== Protein content of untreated mouse small intestinal organoids (1 to 233 of 6076) ==

Small intestinal organoids are three-dimensional cultures grown from mouse intestinal crypts. They contain stem cells and the differentiated epithelial lineages, including absorptive enterocytes, goblet cells and Paneth cells. These organoids were grown without any drug and served as the untreated control for an experiment on ketone body synthesis.

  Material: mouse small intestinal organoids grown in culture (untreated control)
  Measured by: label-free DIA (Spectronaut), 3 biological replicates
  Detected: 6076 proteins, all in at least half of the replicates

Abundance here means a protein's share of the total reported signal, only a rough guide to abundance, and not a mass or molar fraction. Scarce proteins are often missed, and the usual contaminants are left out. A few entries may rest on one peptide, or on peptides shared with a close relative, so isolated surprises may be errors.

1. H4c1 Histone H4; 63000 ppm
2. Ppia Peptidyl-prolyl cis-trans isomerase A; 11000 ppm
3. Lgals2 Galectin-2; 10000 ppm
4. Gapdh Glyceraldehyde-3-phosphate dehydrogenase; 8200 ppm
5. Atp5f1a ATP synthase F(1) complex subunit alpha, mitochondrial; 6900 ppm
6. Atp5f1b ATP synthase F(1) complex catalytic subunit beta, mitochondrial; 6500 ppm
7. Ldha L-lactate dehydrogenase A chain; 6100 ppm
8. H1-5 Histone H1.5; 5800 ppm
9. Oat Ornithine aminotransferase, mitochondrial; 5700 ppm
10. Krt8 Keratin, type II cytoskeletal 8; 5500 ppm
11. Eef1a1 Elongation factor 1-alpha 1; 5000 ppm
12. Aldob Fructose-bisphosphate aldolase B; 4900 ppm
13. Hspa8 Heat shock cognate 71 kDa protein; 4900 ppm
14. Lgals4 Galectin-4; 4600 ppm
15. Slc25a5 ADP/ATP translocase 2; 4300 ppm
16. Fabp1 Fatty acid-binding protein, liver; 3800 ppm
17. Lyz1 Lysozyme C-1; 3700 ppm
18. Tkt Transketolase; 3600 ppm
19. Hspd1 60 kDa heat shock protein, mitochondrial; 3600 ppm
20. Prdx1 Peroxiredoxin-1; 3600 ppm
21. Olfm4 Olfactomedin-4; 3400 ppm
22. Mdh2 Malate dehydrogenase, mitochondrial; 3300 ppm
23. Itln1 Intelectin-1a; 3200 ppm
24. Eno1 Alpha-enolase; 3100 ppm
25. Hspe1 10 kDa heat shock protein, mitochondrial; 3000 ppm
26. Hnrnpk Heterogeneous nuclear ribonucleoprotein K; 3000 ppm
27. Hnrnpa2b1 Heterogeneous nuclear ribonucleoproteins A2/B1; 2900 ppm
28. Npm1 Nucleophosmin; 2900 ppm
29. P4hb Protein disulfide-isomerase; 2700 ppm
30. H1-4 Histone H1.4; 2700 ppm
31. Hspa9 Stress-70 protein, mitochondrial; 2700 ppm
32. Hsp90ab1 Heat shock protein HSP 90-beta; 2600 ppm
33. Mif Macrophage migration inhibitory factor; 2600 ppm
34. Tpi1 Triosephosphate isomerase; 2500 ppm
35. Smc3 Structural maintenance of chromosomes protein 3; 2500 ppm
36. Pkm Pyruvate kinase PKM; 2500 ppm
37. Gstm1 Glutathione S-transferase Mu 1; 2300 ppm
38. Eef2 Elongation factor 2; 2200 ppm
39. Rpl7a Large ribosomal subunit protein eL8; 2200 ppm
40. Rplp1 Large ribosomal subunit protein P1; 2200 ppm
41. Rps7 Small ribosomal subunit protein eS7; 2100 ppm
42. Adh1 Alcohol dehydrogenase 1; 2100 ppm
43. Txn Thioredoxin; 2100 ppm
44. Gsto1 Glutathione S-transferase omega-1; 2000 ppm
45. Rps3 Small ribosomal subunit protein uS3; 2000 ppm
46. Rps13 Small ribosomal subunit protein uS15; 2000 ppm
47. Rps18 Small ribosomal subunit protein uS13; 1900 ppm
48. Tubb4b Tubulin beta-4B chain; 1900 ppm
49. Hadh Hydroxyacyl-coenzyme A dehydrogenase, mitochondrial; 1900 ppm
50. Ncl Nucleolin; 1900 ppm
51. Rpl12 Large ribosomal subunit protein uL11; 1900 ppm
52. Tubb5 Tubulin beta-5 chain; 1900 ppm
53. Tubb6 Tubulin beta-6 chain; 1800 ppm
54. Atp1b1 Sodium/potassium-transporting ATPase subunit beta-1; 1800 ppm
55. Anxa4 Annexin A4; 1800 ppm
56. Rbp2 Retinol-binding protein 2; 1800 ppm
57. Rps9 Small ribosomal subunit protein uS4; 1800 ppm
58. Hnrnpa1 Heterogeneous nuclear ribonucleoprotein A1; 1700 ppm
59. Hspa5 Endoplasmic reticulum chaperone BiP; 1700 ppm
60. Rpl31 Large ribosomal subunit protein eL31; 1700 ppm
61. Vezt Vezatin; 1700 ppm
62. Rpsa Small ribosomal subunit protein uS2; 1700 ppm
63. Ckb Creatine kinase B-type; 1700 ppm
64. Rpl7 Large ribosomal subunit protein uL30; 1700 ppm
65. H1-1 Histone H1.1; 1700 ppm
66. Rps4x Small ribosomal subunit protein eS4; 1600 ppm
67. Rps2 Small ribosomal subunit protein uS5; 1600 ppm
68. Rps25 Small ribosomal subunit protein eS25; 1600 ppm
69. Rpl14 Large ribosomal subunit protein eL14; 1600 ppm
70. Pgk1 Phosphoglycerate kinase 1; 1600 ppm
71. Cox5b Cytochrome c oxidase subunit 5B, mitochondrial; 1600 ppm
72. Tufm Elongation factor Tu, mitochondrial; 1600 ppm
73. Actg1 Actin, cytoplasmic 2; 1500 ppm
74. Rpl27 Large ribosomal subunit protein eL27; 1500 ppm
75. Rps16 Small ribosomal subunit protein uS9; 1500 ppm
76. Hnrnpa3 Heterogeneous nuclear ribonucleoprotein A3; 1500 ppm
77. Rplp2 Large ribosomal subunit protein P2; 1500 ppm
78. Pdia3 Protein disulfide-isomerase A3; 1500 ppm
79. Rps15a Small ribosomal subunit protein uS8; 1500 ppm
80. Rps19 Small ribosomal subunit protein eS19; 1500 ppm
81. Aldh1b1 Aldehyde dehydrogenase X, mitochondrial; 1500 ppm
82. Agr2 Anterior gradient protein 2 homolog; 1500 ppm
83. Cltc Clathrin heavy chain 1; 1500 ppm
84. Cps1 Carbamoyl-phosphate synthase [ammonia], mitochondrial; 1500 ppm
85. Atp5po ATP synthase peripheral stalk subunit OSCP, mitochondrial; 1500 ppm
86. Cs Citrate synthase, mitochondrial; 1500 ppm
87. Rps3a Small ribosomal subunit protein eS1; 1500 ppm
88. Rpl18 Large ribosomal subunit protein eL18; 1500 ppm
89. Rpl38 Large ribosomal subunit protein eL38; 1500 ppm
90. Nes Nestin; 1400 ppm
91. Pgam1 Phosphoglycerate mutase 1; 1400 ppm
92. Calr Calreticulin; 1400 ppm
93. Rps8 Small ribosomal subunit protein eS8; 1400 ppm
94. Pgd 6-phosphogluconate dehydrogenase, decarboxylating; 1400 ppm
95. Nme2 Nucleoside diphosphate kinase B; 1400 ppm
96. Rpl11 Large ribosomal subunit protein uL5; 1400 ppm
97. Dbi Acyl-CoA-binding protein; 1400 ppm
98. Etfb Electron transfer flavoprotein subunit beta; 1400 ppm
99. Cox5a Cytochrome c oxidase subunit 5A, mitochondrial; 1400 ppm
100. Ran GTP-binding nuclear protein Ran; 1400 ppm
101. Dstn Destrin; 1400 ppm
102. Hnrnpu Heterogeneous nuclear ribonucleoprotein U; 1300 ppm
103. Rpl23 Large ribosomal subunit protein uL14; 1300 ppm
104. Acsbg1 Long-chain-fatty-acid--CoA ligase ACSBG1; 1300 ppm, seen in 2 of 3
105. Hnrnpc Heterogeneous nuclear ribonucleoproteins C1/C2; 1300 ppm
106. Rack1 Small ribosomal subunit protein RACK1; 1300 ppm
107. Hsp90aa1 Heat shock protein HSP 90-alpha; 1300 ppm
108. Eno2 Gamma-enolase; 1300 ppm
109. Vcp Transitional endoplasmic reticulum ATPase; 1300 ppm
110. Prdm16 Histone-lysine N-methyltransferase PRDM16; 1300 ppm
111. Gpi Glucose-6-phosphate isomerase; 1300 ppm
112. Ywhae 14-3-3 protein epsilon; 1300 ppm
113. Hnrnpab Heterogeneous nuclear ribonucleoprotein A/B; 1300 ppm
114. Rpl4 Large ribosomal subunit protein uL4; 1300 ppm
115. Bles03 UPF0696 protein C11orf68 homolog; 1200 ppm
116. Tkfc Triokinase/FMN cyclase; 1200 ppm
117. Idh1 Isocitrate dehydrogenase [NADP] cytoplasmic; 1200 ppm
118. Hsp90b1 Endoplasmin; 1200 ppm
119. Prdx6 Peroxiredoxin-6; 1200 ppm
120. Rpl8 Large ribosomal subunit protein uL2; 1200 ppm
121. Mdh1 Malate dehydrogenase, cytoplasmic; 1200 ppm
122. Ak2 Adenylate kinase 2, mitochondrial; 1200 ppm
123. Slc25a4 ADP/ATP translocase 1; 1200 ppm
124. H1-2 Histone H1.2; 1200 ppm
125. Aldoa Fructose-bisphosphate aldolase A; 1200 ppm
126. Ckmt1 Creatine kinase U-type, mitochondrial; 1200 ppm
127. Cox4i1 Cytochrome c oxidase subunit 4 isoform 1, mitochondrial; 1200 ppm
128. Rps28 Small ribosomal subunit protein eS28; 1200 ppm
129. Rps12 Small ribosomal subunit protein eS12; 1100 ppm
130. Pfn1 Profilin-1; 1100 ppm
131. Rps11 Small ribosomal subunit protein uS17; 1100 ppm
132. Ptbp1 Polypyrimidine tract-binding protein 1; 1100 ppm
133. Slc25a3 Solute carrier family 25 member 3; 1100 ppm
134. Mttp Microsomal triglyceride transfer protein large subunit; 1100 ppm
135. Rpl17 Large ribosomal subunit protein uL22; 1100 ppm
136. Rps14 Small ribosomal subunit protein uS11; 1100 ppm
137. Phb2 Prohibitin-2; 1100 ppm
138. Rps24 Small ribosomal subunit protein eS24; 1100 ppm
139. Gstm3 Glutathione S-transferase Mu 3; 1100 ppm
140. Rplp0 Large ribosomal subunit protein uL10; 1100 ppm
141. Atp5mg ATP synthase F(0) complex subunit g, mitochondrial; 1100 ppm
142. Fus RNA-binding protein FUS; 1100 ppm
143. Rps10 Small ribosomal subunit protein eS10; 1100 ppm
144. Eif4a1 Eukaryotic initiation factor 4A-I; 1100 ppm
145. Ugt1a7 UDP-glucuronosyltransferase 1A7; 1100 ppm
146. Serpinb1b Leukocyte elastase inhibitor B; 1100 ppm
147. Atp5mf ATP synthase F(0) complex subunit f, mitochondrial; 1100 ppm
148. Pgcka1 PDCD10 and GCKIII kinases-associated protein 1; 1000 ppm
149. Phb1 Prohibitin 1; 1000 ppm
150. Taldo1 Transaldolase; 1000 ppm
151. Nme1 Nucleoside diphosphate kinase A; 1000 ppm
152. Ahcy Adenosylhomocysteinase; 1000 ppm
153. Cmpk1 UMP-CMP kinase; 1000 ppm
154. Atp5pd ATP synthase peripheral stalk subunit d, mitochondrial; 990 ppm
155. Pabpc1 Polyadenylate-binding protein 1; 990 ppm
156. Mtco2 Cytochrome c oxidase subunit 2; 990 ppm
157. Rpl18a Large ribosomal subunit protein eL20; 990 ppm
158. Pcbp1 Poly(rC)-binding protein 1; 980 ppm
159. H2az1/H2az2 Histone H2A.Z; 980 ppm
160. Lama1 Laminin subunit alpha-1; 980 ppm
161. Rpl35 Large ribosomal subunit protein uL29; 970 ppm
162. Got2 Aspartate aminotransferase, mitochondrial; 970 ppm
163. Myh9 Myosin-9; 960 ppm
164. Arhgdia Rho GDP-dissociation inhibitor 1; 950 ppm
165. Vdac2 Non-selective voltage-gated ion channel VDAC2; 950 ppm
166. Cyb5a Cytochrome b5; 940 ppm
167. Rpl6 Large ribosomal subunit protein eL6; 940 ppm
168. Sod1 Superoxide dismutase [Cu-Zn]; 940 ppm
169. Neto2 Neuropilin and tolloid-like protein 2; 930 ppm
170. Lrrc59 Leucine-rich repeat-containing protein 59; 930 ppm
171. Cbr1 Carbonyl reductase [NADPH] 1; 930 ppm
172. Prdx3 Thioredoxin-dependent peroxide reductase, mitochondrial; 920 ppm
173. Rpl13 Large ribosomal subunit protein eL13; 920 ppm
174. Anxa13 Annexin A13; 920 ppm
175. Cct3 T-complex protein 1 subunit gamma; 920 ppm
176. Maoa Amine oxidase [flavin-containing] A; 920 ppm
177. Cir1 Corepressor interacting with RBPJ 1; 920 ppm
178. Rpn1 Dolichyl-diphosphooligosaccharide--protein glycosyltransferase subunit 1; 920 ppm
179. Rpl10a Large ribosomal subunit protein uL1; 910 ppm
180. Lamc1 Laminin subunit gamma-1; 900 ppm
181. Fau Ubiquitin-like FUBI-ribosomal protein eS30 fusion protein; 900 ppm
182. Eef1g Elongation factor 1-gamma; 900 ppm
183. Ddx49 Probable ATP-dependent RNA helicase DDX49; 890 ppm
184. Rab19 Ras-related protein Rab-19; 890 ppm
185. Atp5me ATP synthase F(0) complex subunit e, mitochondrial; 880 ppm
186. Arg2 Arginase-2, mitochondrial; 880 ppm
187. Rpl19 Large ribosomal subunit protein eL19; 870 ppm
188. Ces2e Pyrethroid hydrolase Ces2e; 870 ppm
189. Coq6 Ubiquinone biosynthesis monooxygenase COQ6, mitochondrial; 870 ppm
190. Cfl1 Cofilin-1; 870 ppm
191. Prdx2 Peroxiredoxin-2; 860 ppm
192. Ndufb7 NADH dehydrogenase [ubiquinone] 1 beta subcomplex subunit 7; 860 ppm
193. Atp5f1c ATP synthase F(1) complex subunit gamma, mitochondrial; 850 ppm
194. Gstp1 Glutathione S-transferase P 1; 850 ppm
195. Sfpq Splicing factor, proline- and glutamine-rich; 840 ppm
196. Bdh1 D-beta-hydroxybutyrate dehydrogenase, mitochondrial; 840 ppm
197. Aldh1a1 Aldehyde dehydrogenase 1A1; 840 ppm
198. Lamb1 Laminin subunit beta-1; 820 ppm
199. Ugdh UDP-glucose 6-dehydrogenase; 820 ppm
200. Ddx5 Probable ATP-dependent RNA helicase DDX5; 810 ppm
201. Kalrn Kalirin; 810 ppm
202. Rps26 Small ribosomal subunit protein eS26; 810 ppm
203. Nid1 Nidogen-1; 810 ppm
204. Mrpl47 Large ribosomal subunit protein uL29m; 810 ppm
205. Rpl30 Large ribosomal subunit protein eL30; 810 ppm
206. Eef1b Elongation factor 1-beta; 800 ppm
207. Calm1 Calmodulin; 800 ppm
208. Canx Calnexin; 800 ppm
209. Pklr Pyruvate kinase PKLR; 800 ppm
210. Aldh9a1 4-trimethylaminobutyraldehyde dehydrogenase; 800 ppm
211. Tuba4a Tubulin alpha-4A chain; 800 ppm
212. Rpl22 Large ribosomal subunit protein eL22; 800 ppm
213. Cct5 T-complex protein 1 subunit epsilon; 790 ppm
214. Gtpbp3 5-taurinomethyluridine-[tRNA] synthase subunit GTPB3, mitochondrial; 790 ppm
215. Stip1 Stress-induced-phosphoprotein 1; 780 ppm
216. Aldh18a1 Delta-1-pyrroline-5-carboxylate synthase; 780 ppm
217. Otc Ornithine transcarbamylase, mitochondrial; 780 ppm
218. Cat Catalase; 780 ppm
219. Atp1a1 Sodium/potassium-transporting ATPase subunit alpha-1; 760 ppm
220. Uqcrc1 Cytochrome b-c1 complex subunit 1, mitochondrial; 760 ppm
221. Rpl39 Large ribosomal subunit protein eL39; 760 ppm
222. Copb1 Coatomer subunit beta; 760 ppm
223. Rpl9 Large ribosomal subunit protein uL6; 750 ppm
224. Stmn1 Stathmin; 750 ppm
225. Aco2 Aconitate hydratase, mitochondrial; 750 ppm
226. Akr1c13 Aldo-keto reductase family 1 member C13; 750 ppm
227. Plec Plectin; 750 ppm
228. Cdh17 Cadherin-17; 750 ppm
229. Aldh2 Aldehyde dehydrogenase, mitochondrial; 740 ppm
230. Mthfd1 C-1-tetrahydrofolate synthase, cytoplasmic; 740 ppm
231. Cct2 T-complex protein 1 subunit beta; 740 ppm
232. Epcam Epithelial cell adhesion molecule; 740 ppm
233. Rps17 Small ribosomal subunit protein eS17; 740 ppm

Alongside histones, glycolytic enzymes and chaperones, the top of the list holds epithelial products: galectins 2 and 4, liver fatty acid-binding protein, aldolase B, keratin 8, lysozyme, intelectin and the stem cell marker olfactomedin-4. Together these show that the cultures contain enterocytes, Paneth cells and crypt stem cells.